Title: Bacillus subtilis ctaD – Cytochrome c oxidase subunit 1 [P24010]

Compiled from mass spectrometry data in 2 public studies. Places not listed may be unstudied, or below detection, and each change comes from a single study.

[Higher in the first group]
- Bacillus subtilis 168 cells grown in LB | transition phase vs late exponential phase, wild type | quantified only in WT transition (n=4)
- pellicle biofilm of Bacillus subtilis NCIB 3610 | 20 h vs 8 h of biofilm growth | 1.9-fold (n=3)
- pellicle biofilm of Bacillus subtilis NCIB 3610 | 32 h vs 8 h of biofilm growth | 5.2-fold (n=3)

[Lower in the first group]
- Bacillus subtilis cultures grown in LB medium at 37 °C | ymcA deletion vs wild type, 60 min after shift to 54 °C | 3.7-fold (n=3)